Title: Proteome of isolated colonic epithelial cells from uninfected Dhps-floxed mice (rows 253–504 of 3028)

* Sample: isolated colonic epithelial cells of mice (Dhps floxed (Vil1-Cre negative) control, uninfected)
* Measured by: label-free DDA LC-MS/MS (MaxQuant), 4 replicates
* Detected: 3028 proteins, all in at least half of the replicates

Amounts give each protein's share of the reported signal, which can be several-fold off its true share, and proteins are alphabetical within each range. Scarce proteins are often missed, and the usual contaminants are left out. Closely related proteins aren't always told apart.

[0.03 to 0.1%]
* Abat (4-aminobutyrate aminotransferase, mitochondrial) [P61922]
* Abcc3 (ATP-binding cassette sub-family C member 3) [B2RX12]
* Abcd3 (ATP-binding cassette sub-family D member 3) [P55096]
* Acly (ATP-citrate synthase) [Q91V92]
* Acss1 (Acetyl-coenzyme A synthetase 2-like, mitochondrial) [Q99NB1]
* Adh1 (Alcohol dehydrogenase 1) [P00329]
* Aldh3a2 (Aldehyde dehydrogenase family 3 member A2) [P47740]
* Aldoa (Fructose-bisphosphate aldolase A) [P05064]
* Anxa11 (Annexin A11) [P97384]
* Anxa4 (Annexin A4) [P97429]
* Ap2b1 (AP-2 complex subunit beta) [Q9DBG3]
* Arf4 (ADP-ribosylation factor 4) [P61750]
* Atp5me (ATP synthase F(0) complex subunit e, mitochondrial) [Q06185]
* Atp5mf (ATP synthase F(0) complex subunit f, mitochondrial) [P56135]
* B3galt5 (Beta-1,3-galactosyltransferase 5) [Q9JI67]
* Bcap31 (B-cell receptor-associated protein 31) [Q61335]
* Calm3/Calm2/Calm1 (Calmodulin-3) [P0DP28]
* Cap1 (Adenylyl cyclase-associated protein 1) [P40124]
* Cdh1 (Cadherin-1) [P09803]
* Ces1 (Liver carboxylesterase 1) [Q8VCC2]
* Ces1d (Carboxylesterase 1D) [Q8VCT4]
* Chchd3 (MICOS complex subunit Mic19) [Q9CRB9]
* Chdh (Choline dehydrogenase, mitochondrial) [Q8BJ64]
* Cmpk1 (UMP-CMP kinase) [Q9DBP5]
* Copb1 (Coatomer subunit beta) [Q9JIF7]
* Copg1 (Coatomer subunit gamma-1) [Q9QZE5]
* Cox5a (Cytochrome c oxidase subunit 5A, mitochondrial) [P12787]
* Cox5b (Cytochrome c oxidase subunit 5B, mitochondrial) [P19536]
* Cyb5a (Cytochrome b5) [P56395]
* Ddx39b (Spliceosome RNA helicase Ddx39b) [Q9Z1N5]
* Ddx3x/D1Pas1 (ATP-dependent RNA helicase DDX3X) [Q62167]
* Decr1 (2,4-dienoyl-CoA reductase [(3E)-enoyl-CoA-producing], mitochondrial) [Q9CQ62]
* Des (Desmin) [P31001]
* Dlat (Dihydrolipoyllysine-residue acetyltransferase component of pyruvate dehydrogenase complex, mitochondrial) [Q8BMF4]
* Dlst (Dihydrolipoyllysine-residue succinyltransferase component of 2-oxoglutarate dehydrogenase complex, mitochondrial) [Q9D2G2]
* Dmbt1 (Scavenger receptor cysteine-rich domain-containing protein DMBT1) [Q60997]
* Dsg2 (Desmoglein-2) [O55111]
* Dstn (Destrin) [Q9R0P5]
* Eci1 (Enoyl-CoA delta isomerase 1, mitochondrial) [P42125]
* Eef1g (Elongation factor 1-gamma) [Q9D8N0]
* Entpd5 (Ectonucleoside triphosphate diphosphohydrolase 5) [Q9WUZ9]
* Erap1 (Endoplasmic reticulum aminopeptidase 1) [Q9EQH2]
* Erlin2 (Erlin-2) [Q8BFZ9]
* Etfdh (Electron transfer flavoprotein-ubiquinone oxidoreductase, mitochondrial) [Q921G7]
* Ezr (Ezrin) [P26040]
* Fabp2 (Fatty acid-binding protein, intestinal) [P55050]
* Fam162a (Protein FAM162A) [Q9D6U8]
* Fasn (Fatty acid synthase) [P19096]
* Fbl (rRNA 2'-O-methyltransferase fibrillarin) [P35550]
* Galnt4 (Polypeptide N-acetylgalactosaminyltransferase 4) [O08832]
* Glg1 (Golgi apparatus protein 1) [Q61543]
* Gmds (GDP-mannose 4,6 dehydratase) [Q8K0C9]
* Gnb1 (Guanine nucleotide-binding protein G(I)/G(S)/G(T) subunit beta-1) [P62874]
* Gne (Bifunctional UDP-N-acetylglucosamine 2-epimerase/N-acetylmannosamine kinase) [Q91WG8]
* Gpd2 (Glycerol-3-phosphate dehydrogenase, mitochondrial) [Q64521]
* Gsn (Gelsolin) [P13020]
* Gstk1 (Glutathione S-transferase kappa 1) [Q9DCM2]
* Gstm1 (Glutathione S-transferase Mu 1) [P10649]
* Gstp1/Gstp2 (Glutathione S-transferase P 1) [P19157]
* H2ax (Histone H2AX) [P27661]
* H2az2/H2az1 (Histone H2A.V) [Q3THW5]
* Hao2 (2-Hydroxyacid oxidase 2) [Q9NYQ2]
* Hdlbp (Vigilin) [Q8VDJ3]
* Hnrnpa1 (Heterogeneous nuclear ribonucleoprotein A1) [P49312]
* Hnrnpab (Heterogeneous nuclear ribonucleoprotein A/B) [Q99020]
* Hnrnpf (Heterogeneous nuclear ribonucleoprotein F) [Q9Z2X1]
* Hnrnpul2 (Heterogeneous nuclear ribonucleoprotein U-like protein 2) [Q00PI9]
* Hsd17b10 (3-hydroxyacyl-CoA dehydrogenase type-2) [O08756]
* Hsd17b11 (Estradiol 17-beta-dehydrogenase 11) [Q9EQ06]
* Hsd17b12 (Very-long-chain 3-oxoacyl-CoA reductase) [O70503]
* Hsd17b2 (Estradiol 17-beta-dehydrogenase 2) [P51658]
* Hsd17b4 (Peroxisomal multifunctional enzyme type 2) [P51660]
* Hsd3b3/Hsd3b6 (3 beta-hydroxysteroid dehydrogenase/Delta 5-->4-isomerase type 3) [P26150]
* Hsp90aa1 (Heat shock protein HSP 90-alpha) [P07901]
* Iars2 (Isoleucine--tRNA ligase, mitochondrial) [Q8BIJ6]
* Idh1 (Isocitrate dehydrogenase [NADP] cytoplasmic) [O88844]
* Idh3g (Isocitrate dehydrogenase [NAD] subunit gamma 1, mitochondrial) [P70404]
* Iqgap2 (Ras GTPase-activating-like protein IQGAP2) [Q3UQ44]
* Itgb4 (Integrin beta-4) [A2A863]
* Klk1 (Kallikrein-1) [P15947]
* Kpnb1 (Importin subunit beta-1) [P70168]
* Lman2 (Vesicular integral-membrane protein VIP36) [Q9DBH5]
* Lmnb2 (Lamin-B2) [P21619]
* Lonp1 (Lon protease homolog, mitochondrial) [Q8CGK3]
* Maob (Amine oxidase [flavin-containing] B) [Q8BW75]
* Mcu (Calcium uniporter protein, mitochondrial) [Q3UMR5]
* Mecr (Enoyl-[acyl-carrier-protein] reductase, mitochondrial) [Q9DCS3]
* Mlec (Malectin) [Q6ZQI3]
* Mptx1 (Mucosal pentraxin) [Q8R1M8]
* Mtarc2 (Mitochondrial amidoxime reducing component 2) [Q922Q1]
* Mvp (Major vault protein) [Q9EQK5]
* Myo1b (Unconventional myosin-Ib) [P46735]
* Nans (N-acetylneuraminate-9-phosphate synthase) [Q99J77]
* Ndufa13 (NADH dehydrogenase [ubiquinone] 1 alpha subcomplex subunit 13) [Q9ERS2]
* Ndufa8 (NADH dehydrogenase [ubiquinone] 1 alpha subcomplex subunit 8) [Q9DCJ5]
* Ndufs2 (NADH dehydrogenase [ubiquinone] iron-sulfur protein 2, mitochondrial) [Q91WD5]
* Ndufs3 (NADH dehydrogenase [ubiquinone] iron-sulfur protein 3, mitochondrial) [Q9DCT2]
* Ndufv2 (NADH dehydrogenase [ubiquinone] flavoprotein 2, mitochondrial) [Q9D6J6]
* Nme2 (Nucleoside diphosphate kinase B) [Q01768]
* Npm1 (Nucleophosmin) [Q61937]
* Nucb1 (Nucleobindin-1) [Q02819]
* Numa1 (Nuclear mitotic apparatus protein 1) [E9Q7G0]
* P01878 (Ig alpha chain C region)
* Pabpc1 (Polyadenylate-binding protein 1) [P29341]
* Papss2 (Bifunctional 3'-phosphoadenosine 5'-phosphosulfate synthase 2) [O88428]
* Pcbp1 (Poly(rC)-binding protein 1) [P60335]
* Pcca (Propionyl-CoA carboxylase alpha chain, mitochondrial) [Q91ZA3]
* Pccb (Propionyl-CoA carboxylase beta chain, mitochondrial) [Q99MN9]
* Pdia5 (Protein disulfide-isomerase A5) [Q921X9]
* Pgk1 (Phosphoglycerate kinase 1) [P09411]
* Pigr (Polymeric immunoglobulin receptor) [O70570]
* Pkm (Pyruvate kinase PKM) [P52480]
* Pkp4 (Plakophilin-4) [Q68FH0]
* Por (NADPH--cytochrome P450 reductase) [P37040]
* Ppif (Peptidyl-prolyl cis-trans isomerase F, mitochondrial) [Q99KR7]
* Ppp2r1a (Serine/threonine-protein phosphatase 2A 65 kDa regulatory subunit A alpha isoform) [Q76MZ3]
* Prdx5 (Peroxiredoxin-5, mitochondrial) [P99029]
* Prdx6 (Peroxiredoxin-6) [O08709]
* Prkcsh (Glucosidase 2 subunit beta) [O08795]
* Prpf8 (Pre-mRNA-processing-splicing factor 8) [Q99PV0]
* Rab10 (Ras-related protein Rab-10) [P61027]
* Rab14 (Ras-related protein Rab-14) [Q91V41]
* Rab7a (Ras-related protein Rab-7a) [P51150]
* Rpl10a (Large ribosomal subunit protein uL1) [P53026]
* Rpl12 (Large ribosomal subunit protein uL11) [P35979]
* Rpl14 (Large ribosomal subunit protein eL14) [Q9CR57]
* Rpl15 (Large ribosomal subunit protein eL15) [Q9CZM2]
* Rpl21 (Large ribosomal subunit protein eL21) [O09167]
* Rpl27 (Large ribosomal subunit protein eL27) [P61358]
* Rpl34 (Large ribosomal subunit protein eL34) [Q9D1R9]
* Rpl9 (Large ribosomal subunit protein uL6) [P51410]
* Rplp2 (Large ribosomal subunit protein P2) [P99027]
* Rps11 (Small ribosomal subunit protein uS17) [P62281]
* Rps13 (Small ribosomal subunit protein uS15) [P62301]
* Rps16 (Small ribosomal subunit protein uS9) [P14131]
* Rps18 (Small ribosomal subunit protein uS13) [P62270]
* Rps3a (Small ribosomal subunit protein eS1) [P97351]
* Rpsa (Small ribosomal subunit protein uS2) [P14206]
* Sacm1l (Phosphatidylinositol-3-phosphatase SAC1) [Q9EP69]
* Samm50 (Sorting and assembly machinery component 50 homolog) [Q8BGH2]
* Scin (Scinderin) [Q60604]
* Scp2 (Sterol carrier protein 2) [P32020]
* Sec61a1/Sec61a2 (Protein transport protein Sec61 subunit alpha isoform 1) [P61620]
* Serpinb1a (Leukocyte elastase inhibitor A) [Q9D154]
* Slc12a2 (Solute carrier family 12 member 2) [P55012]
* Slc25a10 (Mitochondrial dicarboxylate carrier) [Q9QZD8]
* Slc25a11 (Mitochondrial 2-oxoglutarate/malate carrier protein) [Q9CR62]
* Slc25a20 (Mitochondrial carnitine/acylcarnitine carrier protein) [Q9Z2Z6]
* Snd1 (Staphylococcal nuclease domain-containing protein 1) [Q78PY7]
* Snrnp200 (U5 small nuclear ribonucleoprotein 200 kDa helicase) [Q6P4T2]
* Sod2 (Superoxide dismutase [Mn], mitochondrial) [P09671]
* Ssr4 (Translocon-associated protein subunit delta) [Q62186]
* St6galnac6 (Alpha-N-acetylgalactosaminide alpha-2,6-sialyltransferase 6) [Q9JM95]
* Stt3a (Dolichyl-diphosphooligosaccharide--protein glycosyltransferase subunit STT3A) [P46978]
* Sult1a1 (Sulfotransferase 1A1) [P52840]
* Tagln2 (Transgelin-2) [Q9WVA4]
* Tardbp (TAR DNA-binding protein 43) [Q921F2]
* Tecr (Very-long-chain enoyl-CoA reductase) [Q9CY27]
* Tln1 (Talin-1) [P26039]
* Tm9sf3 (Transmembrane 9 superfamily member 3) [Q9ET30]
* Tm9sf4 (Transmembrane 9 superfamily member 4) [Q8BH24]
* Tmed9 (Transmembrane emp24 domain-containing protein 9) [Q99KF1]
* Tmpo (Lamina-associated polypeptide 2, isoforms beta/delta/epsilon/gamma) [Q61029]
* Tpi1 (Triosephosphate isomerase) [P17751]
* Tpm3 (Tropomyosin alpha-3 chain) [P21107]
* Trap1 (Heat shock protein 75 kDa, mitochondrial) [Q9CQN1]
* Txn (Thioredoxin) [P10639]
* Uba1 (Ubiquitin-like modifier-activating enzyme 1) [Q02053]
* Ugdh (UDP-glucose 6-dehydrogenase) [O70475]
* Ugt1a6 (UDP-glucuronosyltransferase 1A6) [Q64435]
* Vcl (Vinculin) [Q64727]
* Vwa8 (von Willebrand factor A domain-containing protein 8) [Q8CC88]

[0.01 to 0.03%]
* Acad9 (Complex I assembly factor ACAD9, mitochondrial) [Q8JZN5]
* Acsm3 (Acyl-coenzyme A synthetase ACSM3, mitochondrial) [Q3UNX5]
* Actn1 (Alpha-actinin-1) [Q7TPR4]
* Aldh18a1 (Delta-1-pyrroline-5-carboxylate synthase) [Q9Z110]
* Ang4 (Angiogenin-4) [Q3TMQ6]
* Anxa1 (Annexin A1) [P10107]
* Arpc1b (Actin-related protein 2/3 complex subunit 1B) [Q9WV32]
* Atp5f1e (ATP synthase F(1) complex subunit epsilon, mitochondrial) [P56382]
* Atp5mk (ATP synthase F(0) complex subunit k, mitochondrial) [Q78IK2]
* Bcat2 (Branched-chain-amino-acid aminotransferase, mitochondrial) [O35855]
* Cat (Catalase) [P24270]
* Cbr1 (Carbonyl reductase [NADPH] 1) [P48758]
* Cct2 (T-complex protein 1 subunit beta) [P80314]
* Cct8 (T-complex protein 1 subunit theta) [P42932]
* Cdc42 (Cell division control protein 42 homolog) [P60766]
* Ceacam1 (Cell adhesion molecule CEACAM1) [P31809]
* Cfl1 (Cofilin-1) [P18760]
* Cisd1 (CDGSH iron-sulfur domain-containing protein 1) [Q91WS0]
* Cmas (N-acylneuraminate cytidylyltransferase) [Q99KK2]
* Cnnm4 (Metal transporter CNNM4) [Q69ZF7]
* Copb2 (Coatomer subunit beta') [O55029]
* Elavl1 (ELAV-like protein 1) [P70372]
* Erp44 (Endoplasmic reticulum resident protein 44) [Q9D1Q6]
* Gdi2 (Rab GDP dissociation inhibitor beta) [Q61598]
* Gnai2 (Guanine nucleotide-binding protein G(i) subunit alpha-2) [P08752]
* H2-D1/H2-L (H-2 class I histocompatibility antigen, D-B alpha chain) [P01899]
* Hmgcl (Hydroxymethylglutaryl-CoA lyase, mitochondrial) [P38060]
* Hnrnpd (Heterogeneous nuclear ribonucleoprotein D0) [Q60668]
* Igkc (Immunoglobulin kappa constant) [P01837]
* Itpr3 (Inositol 1,4,5-trisphosphate-gated calcium channel ITPR3) [P70227]
* Lman1 (Protein ERGIC-53) [Q9D0F3]
* Matr3 (Matrin-3) [Q8K310]
* Mdh1 (Malate dehydrogenase, cytoplasmic) [P14152]
* Muc13 (Mucin-13) [P19467]
* Mylk (Myosin light chain kinase, smooth muscle) [Q6PDN3]
* Ndufa12 (NADH dehydrogenase [ubiquinone] 1 alpha subcomplex subunit 12) [Q7TMF3]
* Ndufa6 (NADH dehydrogenase [ubiquinone] 1 alpha subcomplex subunit 6) [Q9CQZ5]
* Ndufs4 (NADH dehydrogenase [ubiquinone] iron-sulfur protein 4, mitochondrial) [Q9CXZ1]
* Nono (Non-POU domain-containing octamer-binding protein) [Q99K48]
* Opa1 (Dynamin-like GTPase OPA1, mitochondrial) [P58281]
* Oxct1 (Succinyl-CoA:3-ketoacid coenzyme A transferase 1, mitochondrial) [Q9D0K2]
* Pdcd6ip (Programmed cell death 6-interacting protein) [Q9WU78]
* Ppa2 (Inorganic pyrophosphatase 2, mitochondrial) [Q91VM9]
* Prdx4 (Peroxiredoxin-4) [O08807]
* Prpf19 (Pre-mRNA-processing factor 19) [Q99KP6]
* Ran (GTP-binding nuclear protein Ran) [P62827]
* Rap1b (Ras-related protein Rap-1b) [Q99JI6]
* Rhoa (Transforming protein RhoA) [Q9QUI0]
* Rpl10/Rpl10l (Large ribosomal subunit protein uL16) [Q6ZWV3]
* Rpl18a (Large ribosomal subunit protein eL20) [P62717]
* Rpl23a (Large ribosomal subunit protein uL23) [P62751]
* Rpl24 (Large ribosomal subunit protein eL24) [Q8BP67]
* Rpl27a (Large ribosomal subunit protein uL15) [P14115]
* Rpl30 (Large ribosomal subunit protein eL30) [P62889]
* Rpl5 (Large ribosomal subunit protein uL18) [P47962]
* Rpl8 (Large ribosomal subunit protein uL2) [P62918]
* Rps19 (Small ribosomal subunit protein eS19) [Q9CZX8]
* Rps6 (Small ribosomal subunit protein eS6) [P62754]
* Rps6ka1 (Ribosomal protein S6 kinase alpha-1) [P18653]
* Rps7 (Small ribosomal subunit protein eS7) [P62082]
* Rtn3 (Reticulon-3) [Q9ES97]
* Sdhc (Succinate dehydrogenase cytochrome b560 subunit, mitochondrial) [Q9CZB0]
* Sec31a (Protein transport protein Sec31A) [Q3UPL0]
* Sf3b1 (Splicing factor 3B subunit 1) [Q99NB9]
* Slc16a1 (Monocarboxylate transporter 1) [P53986]
* Slc25a1 (Tricarboxylate transport protein, mitochondrial) [Q8JZU2]
* Slc25a13 (Electrogenic aspartate/glutamate antiporter SLC25A13, mitochondrial) [Q9QXX4]
* Smc1a (Structural maintenance of chromosomes protein 1A) [Q9CU62]
* Sod1 (Superoxide dismutase [Cu-Zn]) [P08228]
* Srsf1 (Serine/arginine-rich splicing factor 1) [Q6PDM2]
* Srsf3 (Serine/arginine-rich splicing factor 3) [P84104]
* Ssr1 (Translocon-associated protein subunit alpha) [Q9CY50]
* Taldo1 (Transaldolase) [Q93092]
* Tcp1 (T-complex protein 1 subunit alpha) [P11983]
* Tfrc (Transferrin receptor protein 1) [Q62351]
* Thrap3 (Thyroid hormone receptor-associated protein 3) [Q569Z6]
* Ttn (Titin) [A2ASS6]
* Tuba1b (Tubulin alpha-1B chain) [P05213]
* Tubb5 (Tubulin beta-5 chain) [P99024]
* Vapa (Vesicle-associated membrane protein-associated protein A) [Q9WV55]